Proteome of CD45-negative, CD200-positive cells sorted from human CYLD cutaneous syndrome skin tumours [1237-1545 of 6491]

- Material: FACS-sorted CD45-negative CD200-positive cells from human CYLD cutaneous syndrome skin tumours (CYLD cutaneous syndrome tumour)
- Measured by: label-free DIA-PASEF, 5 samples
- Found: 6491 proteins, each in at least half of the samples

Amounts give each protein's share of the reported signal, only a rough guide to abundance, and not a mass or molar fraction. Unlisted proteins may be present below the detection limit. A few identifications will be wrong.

| Rank | Gene | Description | Amount (%) | Found in |
| --- | --- | --- | --- | --- |
| 1237 | KRT18 | Keratin, type I cytoskeletal 18 | 0.014 | 5/5 |
| 1238 | COQ6 | Ubiquinone biosynthesis monooxygenase COQ6, mitochondrial | 0.014 | 5/5 |
| 1239 | NPM3 | Nucleoplasmin-3 | 0.014 | 5/5 |
| 1240 | NBN | Nibrin | 0.014 | 5/5 |
| 1241 | MAP4 | Microtubule-associated protein 4 | 0.014 | 5/5 |
| 1242 | SF3A2 | Splicing factor 3A subunit 2 | 0.014 | 5/5 |
| 1243 | NDRG2 | Protein NDRG2 | 0.014 | 5/5 |
| 1244 | RANBP2 | E3 SUMO-protein ligase RanBP2 | 0.014 | 5/5 |
| 1245 | SDHD | Succinate dehydrogenase [ubiquinone] cytochrome b small subunit, mitochondrial | 0.014 | 5/5 |
| 1246 | BCAT2 | Branched-chain-amino-acid aminotransferase, mitochondrial | 0.014 | 5/5 |
| 1247 | PPP3CA | Protein phosphatase 3 catalytic subunit alpha | 0.014 | 5/5 |
| 1248 | VASP | Vasodilator-stimulated phosphoprotein | 0.014 | 5/5 |
| 1249 | COX7A2L | Cytochrome c oxidase subunit 7A2-like, mitochondrial | 0.014 | 5/5 |
| 1250 | CTNNBL1 | Beta-catenin-like protein 1 | 0.014 | 5/5 |
| 1251 | PFN2 | Profilin-2 | 0.014 | 5/5 |
| 1252 | PREB | Guanine nucleotide-exchange factor SEC12 | 0.014 | 5/5 |
| 1253 | LY75 | Lymphocyte antigen 75 | 0.014 | 5/5 |
| 1254 | POLDIP3 | Polymerase delta-interacting protein 3 | 0.014 | 5/5 |
| 1255 | CROCC | Rootletin | 0.014 | 5/5 |
| 1256 | MFAP1 | Microfibrillar-associated protein 1 | 0.014 | 5/5 |
| 1257 | MAGT1 | Dolichyl-diphosphooligosaccharide--protein glycosyltransferase subunit MAGT1 | 0.014 | 5/5 |
| 1258 | TUBA1A | Tubulin alpha-1A chain | 0.014 | 5/5 |
| 1259 | MTDH | Protein LYRIC | 0.014 | 5/5 |
| 1260 | NOMO1/NOMO2 | BOS complex subunit NOMO1 | 0.014 | 5/5 |
| 1261 | LBR | Delta(14)-sterol reductase LBR | 0.014 | 5/5 |
| 1262 | OXSR1 | Serine/threonine-protein kinase OSR1 | 0.014 | 5/5 |
| 1263 | SRSF4 | Serine/arginine-rich splicing factor 4 | 0.014 | 5/5 |
| 1264 | CDH1 | Cadherin-1 | 0.014 | 5/5 |
| 1265 | COPB1 | Coatomer subunit beta | 0.014 | 5/5 |
| 1266 | KHDRBS3 | KH domain-containing, RNA-binding, signal transduction-associated protein 3 | 0.014 | 5/5 |
| 1267 | TCEA1 | Transcription elongation factor A protein 1 | 0.014 | 5/5 |
| 1268 | RAE1 | mRNA export factor RAE1 | 0.014 | 5/5 |
| 1269 | PRXL2A | Peroxiredoxin-like 2A | 0.013 | 5/5 |
| 1270 | CD47 | Leukocyte surface antigen CD47 | 0.013 | 5/5 |
| 1271 | CDC37 | Hsp90 co-chaperone Cdc37 | 0.013 | 5/5 |
| 1272 | SLTM | SAFB-like transcription modulator | 0.013 | 5/5 |
| 1273 | ABHD10 | Palmitoyl-protein thioesterase ABHD10, mitochondrial | 0.013 | 5/5 |
| 1274 | CAPNS1 | Calpain small subunit 1 | 0.013 | 5/5 |
| 1275 | PPIL1 | Peptidyl-prolyl cis-trans isomerase-like 1 | 0.013 | 5/5 |
| 1276 | SLC4A2 | Anion exchange protein 2 | 0.013 | 5/5 |
| 1277 | RANGAP1 | Ran GTPase-activating protein 1 | 0.013 | 5/5 |
| 1278 | NMT1 | Glycylpeptide N-tetradecanoyltransferase 1 | 0.013 | 5/5 |
| 1279 | TMX1 | Thioredoxin-related transmembrane protein 1 | 0.013 | 5/5 |
| 1280 | PTGR1 | Prostaglandin reductase 1 | 0.013 | 5/5 |
| 1281 | CTBP1 | C-terminal-binding protein 1 | 0.013 | 5/5 |
| 1282 | UBE2M | NEDD8-conjugating enzyme Ubc12 | 0.013 | 5/5 |
| 1283 | POLR2E | DNA-directed RNA polymerases I, II, and III subunit RPABC1 | 0.013 | 5/5 |
| 1284 | ACADSB | Short/branched chain specific acyl-CoA dehydrogenase, mitochondrial | 0.013 | 5/5 |
| 1285 | SCAMP3 | Secretory carrier-associated membrane protein 3 | 0.013 | 5/5 |
| 1286 | DCPS | m7GpppX diphosphatase | 0.013 | 5/5 |
| 1287 | TRA2A | Transformer-2 protein homolog alpha | 0.013 | 5/5 |
| 1288 | AP1B1 | AP-1 complex subunit beta-1 | 0.013 | 5/5 |
| 1289 | KIF5B | Kinesin-1 heavy chain | 0.013 | 5/5 |
| 1290 | RHOG | Rho-related GTP-binding protein RhoG | 0.013 | 5/5 |
| 1291 | SARDH | Sarcosine dehydrogenase, mitochondrial | 0.013 | 5/5 |
| 1292 | DNAJA3 | DnaJ homolog subfamily A member 3, mitochondrial | 0.013 | 5/5 |
| 1293 | CPOX | Oxygen-dependent coproporphyrinogen-III oxidase, mitochondrial | 0.013 | 5/5 |
| 1294 | SNX3 | Sorting nexin-3 | 0.013 | 5/5 |
| 1295 | VPS35 | Vacuolar protein sorting-associated protein 35 | 0.013 | 5/5 |
| 1296 | QARS1 | Glutamine--tRNA ligase | 0.013 | 5/5 |
| 1297 | LAMTOR4 | Ragulator complex protein LAMTOR4 | 0.013 | 5/5 |
| 1298 | SPCS2 | Signal peptidase complex subunit 2 | 0.013 | 5/5 |
| 1299 | PPP2R5D | Serine/threonine-protein phosphatase 2A 56 kDa regulatory subunit delta isoform | 0.013 | 5/5 |
| 1300 | IDH3G | Isocitrate dehydrogenase [NAD] subunit gamma, mitochondrial | 0.013 | 5/5 |
| 1301 | THOC1 | THO complex subunit 1 | 0.013 | 5/5 |
| 1302 | RDH13 | Retinol dehydrogenase 13 | 0.013 | 5/5 |
| 1303 | DDX18 | ATP-dependent RNA helicase DDX18 | 0.013 | 5/5 |
| 1304 | SORD | Sorbitol dehydrogenase | 0.013 | 5/5 |
| 1305 | CASK | Peripheral plasma membrane protein CASK | 0.013 | 5/5 |
| 1306 | DBI | Acyl-CoA-binding protein | 0.013 | 5/5 |
| 1307 | RAB21 | Ras-related protein Rab-21 | 0.013 | 5/5 |
| 1308 | ZYX | Zyxin | 0.013 | 5/5 |
| 1309 | COQ8A | Atypical kinase COQ8A, mitochondrial | 0.013 | 5/5 |
| 1310 | MYG1 | MYG1 exonuclease | 0.013 | 5/5 |
| 1311 | PRPF3 | U4/U6 small nuclear ribonucleoprotein Prp3 | 0.013 | 5/5 |
| 1312 | CST3 | Cystatin-C | 0.013 | 5/5 |
| 1313 | GFUS | GDP-L-fucose synthase | 0.013 | 5/5 |
| 1314 | CCT6B | T-complex protein 1 subunit zeta-2 | 0.013 | 5/5 |
| 1315 | PRKRA | Interferon-inducible double-stranded RNA-dependent protein kinase activator A | 0.013 | 5/5 |
| 1316 | FKBP4 | Peptidyl-prolyl cis-trans isomerase FKBP4 | 0.013 | 5/5 |
| 1317 | ABTB2 | Ankyrin repeat and BTB/POZ domain-containing protein 2 | 0.013 | 5/5 |
| 1318 | LPCAT2 | Lysophosphatidylcholine acyltransferase 2 | 0.013 | 5/5 |
| 1319 | RBBP7 | Histone-binding protein RBBP7 | 0.013 | 5/5 |
| 1320 | EIF3C | Eukaryotic translation initiation factor 3 subunit C | 0.013 | 5/5 |
| 1321 | PEF1 | Peflin | 0.013 | 5/5 |
| 1322 | ARRB1 | Beta-arrestin-1 | 0.013 | 5/5 |
| 1323 | PITPNB | Phosphatidylinositol transfer protein beta isoform | 0.013 | 5/5 |
| 1324 | PHPT1 | 14 kDa phosphohistidine phosphatase | 0.013 | 5/5 |
| 1325 | COASY | Bifunctional coenzyme A synthase | 0.013 | 5/5 |
| 1326 | MTA2 | Metastasis-associated protein MTA2 | 0.013 | 5/5 |
| 1327 | SCPEP1 | Retinoid-inducible serine carboxypeptidase | 0.013 | 5/5 |
| 1328 | LIG3 | DNA ligase 3 | 0.013 | 5/5 |
| 1329 | PGAM5 | Serine/threonine-protein phosphatase PGAM5, mitochondrial | 0.013 | 5/5 |
| 1330 | LETM1 | Mitochondrial proton/calcium exchanger protein | 0.013 | 5/5 |
| 1331 | GYG1 | Glycogenin-1 | 0.013 | 5/5 |
| 1332 | CLTA | Clathrin light chain A | 0.013 | 5/5 |
| 1333 | GFM1 | Elongation factor G, mitochondrial | 0.013 | 5/5 |
| 1334 | GOT1 | Aspartate aminotransferase, cytoplasmic | 0.013 | 5/5 |
| 1335 | EIF3K | Eukaryotic translation initiation factor 3 subunit K | 0.013 | 5/5 |
| 1336 | PEPD | Xaa-Pro dipeptidase | 0.013 | 5/5 |
| 1337 | MTMR11 | Myotubularin-related protein 11 | 0.013 | 4/5 |
| 1338 | TMEM11 | Transmembrane protein 11, mitochondrial | 0.013 | 5/5 |
| 1339 | GDI1 | Rab GDP dissociation inhibitor alpha | 0.013 | 5/5 |
| 1340 | PBXIP1 | Pre-B-cell leukemia transcription factor-interacting protein 1 | 0.013 | 5/5 |
| 1341 | ATP6V1A | V-type proton ATPase catalytic subunit A | 0.013 | 5/5 |
| 1342 | DGUOK | Deoxyguanosine kinase, mitochondrial | 0.013 | 5/5 |
| 1343 | MACF1 | Microtubule-actin cross-linking factor 1, isoforms 1/2/3/4/5 | 0.013 | 5/5 |
| 1344 | FASN | Fatty acid synthase | 0.013 | 5/5 |
| 1345 | CD2BP2 | CD2 antigen cytoplasmic tail-binding protein 2 | 0.013 | 5/5 |
| 1346 | GSTM1/GSTM2/GSTM4 | Glutathione S-transferase Mu 1 | 0.013 | 5/5 |
| 1347 | THOC2 | THO complex subunit 2 | 0.013 | 5/5 |
| 1348 | MRPL45 | Large ribosomal subunit protein mL45 | 0.013 | 5/5 |
| 1349 | ANK3 | Ankyrin-3 | 0.013 | 5/5 |
| 1350 | ADD3 | Gamma-adducin | 0.013 | 5/5 |
| 1351 | STARD10 | START domain-containing protein 10 | 0.013 | 5/5 |
| 1352 | HPRT1 | Hypoxanthine-guanine phosphoribosyltransferase | 0.013 | 5/5 |
| 1353 | NUDT19 | Acyl-coenzyme A diphosphatase NUDT19 | 0.013 | 5/5 |
| 1354 | EBP | 3-beta-hydroxysteroid-Delta(8),Delta(7)-isomerase | 0.013 | 5/5 |
| 1355 | METTL14 | N(6)-adenosine-methyltransferase non-catalytic subunit METTL14 | 0.013 | 5/5 |
| 1356 | CRKL | Crk-like protein | 0.013 | 5/5 |
| 1357 | TARS1 | Threonine--tRNA ligase 1, cytoplasmic | 0.013 | 5/5 |
| 1358 | PLCB4 | 1-phosphatidylinositol 4,5-bisphosphate phosphodiesterase beta-4 | 0.013 | 5/5 |
| 1359 | LAMP1 | Lysosome-associated membrane glycoprotein 1 | 0.013 | 5/5 |
| 1360 | PPP1CA | Serine/threonine-protein phosphatase PP1-alpha catalytic subunit | 0.013 | 5/5 |
| 1361 | DNAJC9 | DnaJ homolog subfamily C member 9 | 0.012 | 5/5 |
| 1362 | EIF5 | Eukaryotic translation initiation factor 5 | 0.012 | 5/5 |
| 1363 | TMT1A | Thiol S-methyltransferase TMT1A | 0.012 | 5/5 |
| 1364 | TMEM63A | Mechanosensitive cation channel TMEM63A | 0.012 | 5/5 |
| 1365 | MMUT | Methylmalonyl-CoA mutase, mitochondrial | 0.012 | 5/5 |
| 1366 | DAD1 | Dolichyl-diphosphooligosaccharide--protein glycosyltransferase subunit DAD1 | 0.012 | 5/5 |
| 1367 | ENDOD1 | Endonuclease domain-containing 1 protein | 0.012 | 5/5 |
| 1368 | NCKAP1 | Nck-associated protein 1 | 0.012 | 5/5 |
| 1369 | POLR2B | DNA-directed RNA polymerase II subunit RPB2 | 0.012 | 5/5 |
| 1370 | PDS5B | Sister chromatid cohesion protein PDS5 homolog B | 0.012 | 5/5 |
| 1371 | NDUFAF3 | NADH dehydrogenase [ubiquinone] 1 alpha subcomplex assembly factor 3 | 0.012 | 5/5 |
| 1372 | ACLY | ATP-citrate synthase | 0.012 | 5/5 |
| 1373 | APPL1 | DCC-interacting protein 13-alpha | 0.012 | 5/5 |
| 1374 | NUP85 | Nuclear pore complex protein Nup85 | 0.012 | 5/5 |
| 1375 | SMARCB1 | SWI/SNF-related matrix-associated actin-dependent regulator of chromatin subfamily B member 1 | 0.012 | 5/5 |
| 1376 | FAHD2B/FAHD2A | Oxaloacetate tautomerase FAHD2B, mitochondrial | 0.012 | 5/5 |
| 1377 | PRKACA/PRKACB | cAMP-dependent protein kinase catalytic subunit alpha | 0.012 | 5/5 |
| 1378 | EMG1 | Ribosomal RNA small subunit methyltransferase NEP1 | 0.012 | 5/5 |
| 1379 | DDX27 | Probable ATP-dependent RNA helicase DDX27 | 0.012 | 5/5 |
| 1380 | TRIM25 | E3 ubiquitin/ISG15 ligase TRIM25 | 0.012 | 5/5 |
| 1381 | C11orf54 | Ester hydrolase C11orf54 | 0.012 | 5/5 |
| 1382 | DHRS1 | Dehydrogenase/reductase SDR family member 1 | 0.012 | 5/5 |
| 1383 | THEM6 | Protein THEM6 | 0.012 | 5/5 |
| 1384 | WARS1 | Tryptophan--tRNA ligase, cytoplasmic | 0.012 | 5/5 |
| 1385 | SLC30A9 | Proton-coupled zinc antiporter SLC30A9, mitochondrial | 0.012 | 5/5 |
| 1386 | MTCH1 | Mitochondrial carrier homolog 1 | 0.012 | 5/5 |
| 1387 | TMEM123 | Porimin | 0.012 | 5/5 |
| 1388 | PPME1 | Protein phosphatase methylesterase 1 | 0.012 | 5/5 |
| 1389 | NUDC | Nuclear migration protein nudC | 0.012 | 5/5 |
| 1390 | PLBD2 | Putative phospholipase B-like 2 | 0.012 | 5/5 |
| 1391 | ACAD9 | Complex I assembly factor ACAD9, mitochondrial | 0.012 | 5/5 |
| 1392 | S100A6 | Protein S100-A6 | 0.012 | 5/5 |
| 1393 | SLC25A13 | Electrogenic aspartate/glutamate antiporter SLC25A13, mitochondrial | 0.012 | 5/5 |
| 1394 | DDAH1 | N(G),N(G)-dimethylarginine dimethylaminohydrolase 1 | 0.012 | 5/5 |
| 1395 | CIC | Protein capicua homolog | 0.012 | 5/5 |
| 1396 | NDUFA2 | NADH dehydrogenase [ubiquinone] 1 alpha subcomplex subunit 2 | 0.012 | 5/5 |
| 1397 | PTPA | Serine/threonine-protein phosphatase 2A activator | 0.012 | 5/5 |
| 1398 | HLA-C | HLA class I histocompatibility antigen, C alpha chain | 0.012 | 5/5 |
| 1399 | EARS2 | Nondiscriminating glutamyl-tRNA synthetase EARS2, mitochondrial | 0.012 | 5/5 |
| 1400 | ATP6V1B2 | V-type proton ATPase subunit B, brain isoform | 0.012 | 5/5 |
| 1401 | POLR2C | DNA-directed RNA polymerase II subunit RPB3 | 0.012 | 5/5 |
| 1402 | IDH3B | Isocitrate dehydrogenase [NAD] subunit beta, mitochondrial | 0.012 | 5/5 |
| 1403 | LYPLA2 | Acyl-protein thioesterase 2 | 0.012 | 5/5 |
| 1404 | CPNE3 | Copine-3 | 0.012 | 5/5 |
| 1405 | POLR2K | DNA-directed RNA polymerases I, II, and III subunit RPABC4 | 0.012 | 5/5 |
| 1406 | GPX4 | Phospholipid hydroperoxide glutathione peroxidase GPX4 | 0.012 | 5/5 |
| 1407 | CELF1 | CUGBP Elav-like family member 1 | 0.012 | 5/5 |
| 1408 | DST | Dystonin | 0.012 | 5/5 |
| 1409 | RAD23B | UV excision repair protein RAD23 homolog B | 0.012 | 5/5 |
| 1410 | TES | Testin | 0.012 | 5/5 |
| 1411 | GLA | Alpha-galactosidase A | 0.012 | 5/5 |
| 1412 | NDUFS6 | NADH dehydrogenase [ubiquinone] iron-sulfur protein 6, mitochondrial | 0.012 | 5/5 |
| 1413 | MEPCE | 7SK snRNA methylphosphate capping enzyme | 0.012 | 5/5 |
| 1414 | UFM1 | Ubiquitin-fold modifier 1 | 0.012 | 5/5 |
| 1415 | TXN2 | Thioredoxin, mitochondrial | 0.012 | 5/5 |
| 1416 | LIN7C | Protein lin-7 homolog C | 0.012 | 5/5 |
| 1417 | CES2 | Cocaine esterase | 0.012 | 5/5 |
| 1418 | NOC2L | Nucleolar complex protein 2 homolog | 0.012 | 5/5 |
| 1419 | SNX12 | Sorting nexin-12 | 0.012 | 5/5 |
| 1420 | PCNP | PEST proteolytic signal-containing nuclear protein | 0.012 | 5/5 |
| 1421 | TBC1D4 | TBC1 domain family member 4 | 0.012 | 5/5 |
| 1422 | AUH | Methylglutaconyl-CoA hydratase, mitochondrial | 0.012 | 5/5 |
| 1423 | EI24 | Etoposide-induced protein 2.4 homolog | 0.012 | 5/5 |
| 1424 | USP14 | Ubiquitin carboxyl-terminal hydrolase 14 | 0.012 | 5/5 |
| 1425 | PSMD12 | 26S proteasome non-ATPase regulatory subunit 12 | 0.012 | 5/5 |
| 1426 | ERI3 | ERI1 exoribonuclease 3 | 0.012 | 5/5 |
| 1427 | UFD1 | Ubiquitin recognition factor in ER-associated degradation protein 1 | 0.012 | 5/5 |
| 1428 | NCOA5 | Nuclear receptor coactivator 5 | 0.012 | 5/5 |
| 1429 | ARL6IP6 | ADP-ribosylation factor-like protein 6-interacting protein 6 | 0.012 | 5/5 |
| 1430 | ZNF384 | Zinc finger protein 384 | 0.012 | 5/5 |
| 1431 | NUP155 | Nuclear pore complex protein Nup155 | 0.012 | 5/5 |
| 1432 | DHODH | Dihydroorotate dehydrogenase (quinone), mitochondrial | 0.012 | 5/5 |
| 1433 | ACSF2 | Medium-chain acyl-CoA ligase ACSF2, mitochondrial | 0.012 | 5/5 |
| 1434 | DAB2IP | Disabled homolog 2-interacting protein | 0.012 | 5/5 |
| 1435 | MTREX | Exosome RNA helicase MTR4 | 0.012 | 5/5 |
| 1436 | MFSD10 | Major facilitator superfamily domain-containing protein 10 | 0.012 | 5/5 |
| 1437 | LRPAP1 | Alpha-2-macroglobulin receptor-associated protein | 0.012 | 5/5 |
| 1438 | RAD23A | UV excision repair protein RAD23 homolog A | 0.012 | 5/5 |
| 1439 | MRPL22 | Large ribosomal subunit protein uL22m | 0.012 | 5/5 |
| 1440 | ATP13A1 | Endoplasmic reticulum transmembrane helix translocase | 0.012 | 5/5 |
| 1441 | TIMM44 | Mitochondrial import inner membrane translocase subunit TIM44 | 0.012 | 5/5 |
| 1442 | MRPL41 | Large ribosomal subunit protein mL41 | 0.012 | 5/5 |
| 1443 | ITPA | Inosine triphosphate pyrophosphatase | 0.012 | 5/5 |
| 1444 | NUP133 | Nuclear pore complex protein Nup133 | 0.012 | 5/5 |
| 1445 | DDX46 | Probable ATP-dependent RNA helicase DDX46 | 0.012 | 5/5 |
| 1446 | STAT1 | Signal transducer and activator of transcription 1-alpha/beta | 0.012 | 5/5 |
| 1447 | ACOT13 | Acyl-coenzyme A thioesterase 13 | 0.012 | 5/5 |
| 1448 | IFI16 | Gamma-interferon-inducible protein 16 | 0.012 | 5/5 |
| 1449 | UBE2D3 | Ubiquitin-conjugating enzyme E2 D3 | 0.012 | 5/5 |
| 1450 | PTMS | Parathymosin | 0.012 | 5/5 |
| 1451 | ECHDC1 | Ethylmalonyl-CoA decarboxylase | 0.011 | 5/5 |
| 1452 | RHOA | Transforming protein RhoA | 0.011 | 5/5 |
| 1453 | DARS2 | Aspartate--tRNA ligase, mitochondrial | 0.011 | 5/5 |
| 1454 | RFC4 | Replication factor C subunit 4 | 0.011 | 5/5 |
| 1455 | TNPO1 | Transportin-1 | 0.011 | 5/5 |
| 1456 | COPG1 | Coatomer subunit gamma-1 | 0.011 | 5/5 |
| 1457 | PTPRA | Receptor-type tyrosine-protein phosphatase alpha | 0.011 | 5/5 |
| 1458 | LARS1 | Leucine--tRNA ligase, cytoplasmic | 0.011 | 5/5 |
| 1459 | GRSF1 | G-rich sequence factor 1 | 0.011 | 5/5 |
| 1460 | MRPL21 | Large ribosomal subunit protein bL21m | 0.011 | 5/5 |
| 1461 | ACIN1 | Apoptotic chromatin condensation inducer in the nucleus | 0.011 | 5/5 |
| 1462 | HPCAL1/NCALD | Hippocalcin-like protein 1 | 0.011 | 5/5 |
| 1463 | PELP1 | Proline-, glutamic acid- and leucine-rich protein 1 | 0.011 | 5/5 |
| 1464 | SEC63 | Translocation protein SEC63 homolog | 0.011 | 5/5 |
| 1465 | STX7 | Syntaxin-7 | 0.011 | 5/5 |
| 1466 | SGPL1 | Sphingosine-1-phosphate lyase 1 | 0.011 | 5/5 |
| 1467 | NFYC | Nuclear transcription factor Y subunit gamma | 0.011 | 5/5 |
| 1468 | PNPO | Pyridoxine-5'-phosphate oxidase | 0.011 | 5/5 |
| 1469 | NFS1 | Cysteine desulfurase | 0.011 | 5/5 |
| 1470 | MCU | Calcium uniporter protein, mitochondrial | 0.011 | 5/5 |
| 1471 | TIMM50 | Mitochondrial import inner membrane translocase subunit TIM50 | 0.011 | 5/5 |
| 1472 | CMTR1 | Cap-specific mRNA (nucleoside-2'-O-)-methyltransferase 1 | 0.011 | 5/5 |
| 1473 | COQ9 | Ubiquinone biosynthesis protein COQ9, mitochondrial | 0.011 | 5/5 |
| 1474 | RBM10 | RNA-binding protein 10 | 0.011 | 5/5 |
| 1475 | UTP25 | U3 small nucleolar RNA-associated protein 25 homolog | 0.011 | 5/5 |
| 1476 | GATAD2B | Transcriptional repressor p66-beta | 0.011 | 5/5 |
| 1477 | ASH2L | Set1/Ash2 histone methyltransferase complex subunit ASH2 | 0.011 | 5/5 |
| 1478 | LMAN2L | VIP36-like protein | 0.011 | 5/5 |
| 1479 | SMARCA5 | SWI/SNF-related matrix-associated actin-dependent regulator of chromatin subfamily A member 5 | 0.011 | 5/5 |
| 1480 | PCCA | Propionyl-CoA carboxylase alpha chain, mitochondrial | 0.011 | 5/5 |
| 1481 | PNN | Pinin | 0.011 | 5/5 |
| 1482 | VAMP2/VAMP3 | Vesicle-associated membrane protein 2 | 0.011 | 5/5 |
| 1483 | ZNF185 | Zinc finger protein 185 | 0.011 | 5/5 |
| 1484 | FARP1 | FERM, ARHGEF and pleckstrin domain-containing protein 1 | 0.011 | 5/5 |
| 1485 | CTBP2 | C-terminal-binding protein 2 | 0.011 | 5/5 |
| 1486 | MRPL11 | Large ribosomal subunit protein uL11m | 0.011 | 5/5 |
| 1487 | F11R | Junctional adhesion molecule A | 0.011 | 5/5 |
| 1488 | CSK | Tyrosine-protein kinase CSK | 0.011 | 5/5 |
| 1489 | TAX1BP3 | Tax1-binding protein 3 | 0.011 | 5/5 |
| 1490 | C1QBP | Complement component 1 Q subcomponent-binding protein, mitochondrial | 0.011 | 5/5 |
| 1491 | ARCN1 | Coatomer subunit delta | 0.011 | 5/5 |
| 1492 | NAP1L1 | Nucleosome assembly protein 1-like 1 | 0.011 | 5/5 |
| 1493 | HINT1 | Adenosine 5'-monophosphoramidase HINT1 | 0.011 | 5/5 |
| 1494 | ZC3H11A | Zinc finger CCCH domain-containing protein 11A | 0.011 | 5/5 |
| 1495 | PPP1CC/PPP1CA/PPP1CB | Serine/threonine-protein phosphatase PP1-gamma catalytic subunit | 0.011 | 5/5 |
| 1496 | MAP3K3 | Mitogen-activated protein kinase kinase kinase 3 | 0.011 | 4/5 |
| 1497 | MYLK | Myosin light chain kinase, smooth muscle | 0.011 | 5/5 |
| 1498 | FKBP7 | Peptidyl-prolyl cis-trans isomerase FKBP7 | 0.011 | 5/5 |
| 1499 | EBNA1BP2 | Probable rRNA-processing protein EBP2 | 0.011 | 5/5 |
| 1500 | NOP10 | H/ACA ribonucleoprotein complex subunit 3 | 0.011 | 5/5 |
| 1501 | SNX5 | Sorting nexin-5 | 0.011 | 5/5 |
| 1502 | NAT14 | Probable N-acetyltransferase 14 | 0.011 | 5/5 |
| 1503 | ABCD3 | ATP-binding cassette sub-family D member 3 | 0.011 | 5/5 |
| 1504 | NRF1 | Nuclear respiratory factor 1 | 0.011 | 5/5 |
| 1505 | COPS2 | COP9 signalosome complex subunit 2 | 0.011 | 5/5 |
| 1506 | PSMD4 | 26S proteasome non-ATPase regulatory subunit 4 | 0.011 | 5/5 |
| 1507 | SNRPF | Small nuclear ribonucleoprotein F | 0.011 | 5/5 |
| 1508 | PDS5A | Sister chromatid cohesion protein PDS5 homolog A | 0.011 | 5/5 |
| 1509 | GNL3 | Guanine nucleotide-binding protein-like 3 | 0.011 | 5/5 |
| 1510 | SCFD1 | Sec1 family domain-containing protein 1 | 0.011 | 5/5 |
| 1511 | SLC35B2 | Adenosine 3'-phospho 5'-phosphosulfate transporter 1 | 0.011 | 5/5 |
| 1512 | TAP1 | Antigen peptide transporter 1 | 0.011 | 5/5 |
| 1513 | SEL1L | Protein sel-1 homolog 1 | 0.011 | 5/5 |
| 1514 | NDUFA6 | NADH dehydrogenase [ubiquinone] 1 alpha subcomplex subunit 6 | 0.011 | 5/5 |
| 1515 | ALG12 | Dol-P-Man:Man(7)GlcNAc(2)-PP-Dol alpha-1,6-mannosyltransferase | 0.011 | 5/5 |
| 1516 | NSUN2 | RNA cytosine C(5)-methyltransferase NSUN2 | 0.011 | 5/5 |
| 1517 | CAVIN3 | Caveolae-associated protein 3 | 0.011 | 5/5 |
| 1518 | RPEL1/RPE | Ribulose-phosphate 3-epimerase-like protein 1 | 0.011 | 5/5 |
| 1519 | ATP5MK | ATP synthase F(0) complex subunit k, mitochondrial | 0.011 | 5/5 |
| 1520 | TMED7 | Transmembrane emp24 domain-containing protein 7 | 0.011 | 5/5 |
| 1521 | RBM6 | RNA-binding protein 6 | 0.011 | 5/5 |
| 1522 | SMCHD1 | Structural maintenance of chromosomes flexible hinge domain-containing protein 1 | 0.011 | 5/5 |
| 1523 | SOX9/SOX10 | Transcription factor SOX-9 | 0.011 | 5/5 |
| 1524 | VTN | Vitronectin | 0.011 | 5/5 |
| 1525 | KDSR | 3-ketodihydrosphingosine reductase | 0.011 | 5/5 |
| 1526 | USP39 | Ubiquitin carboxyl-terminal hydrolase 39 | 0.011 | 5/5 |
| 1527 | GLB1 | Beta-galactosidase | 0.011 | 5/5 |
| 1528 | MARS1 | Methionine--tRNA ligase, cytoplasmic | 0.011 | 5/5 |
| 1529 | NARS2 | Asparaginyl-tRNA synthetase | 0.011 | 5/5 |
| 1530 | PCBP4/PCBP1/PCBP2 | Poly(rC)-binding protein 4 | 0.011 | 4/5 |
| 1531 | PDK3 | [Pyruvate dehydrogenase (acetyl-transferring)] kinase isozyme 3, mitochondrial | 0.011 | 5/5 |
| 1532 | NES | Nestin | 0.011 | 5/5 |
| 1533 | SLC27A6 | Long-chain fatty acid transport protein 6 | 0.011 | 5/5 |
| 1534 | RRBP1 | Ribosome-binding protein 1 | 0.011 | 5/5 |
| 1535 | CMAS | N-acylneuraminate cytidylyltransferase | 0.011 | 5/5 |
| 1536 | SERPINC1 | Antithrombin-III | 0.011 | 5/5 |
| 1537 | BACC1 | BPTF-associated chromatin complex component 1 | 0.011 | 5/5 |
| 1538 | PSIP1 | PC4 and SFRS1-interacting protein | 0.011 | 5/5 |
| 1539 | XPO7 | Exportin-7 | 0.011 | 5/5 |
| 1540 | EIF3L | Eukaryotic translation initiation factor 3 subunit L | 0.011 | 5/5 |
| 1541 | PFDN2 | Prefoldin subunit 2 | 0.011 | 5/5 |
| 1542 | CHMP1B | Charged multivesicular body protein 1b | 0.011 | 5/5 |
| 1543 | PLOD1 | Procollagen-lysine,2-oxoglutarate 5-dioxygenase 1 | 0.011 | 5/5 |
| 1544 | EPM2AIP1 | EPM2A-interacting protein 1 | 0.011 | 5/5 |
| 1545 | MRI1 | Methylthioribose-1-phosphate isomerase | 0.011 | 5/5 |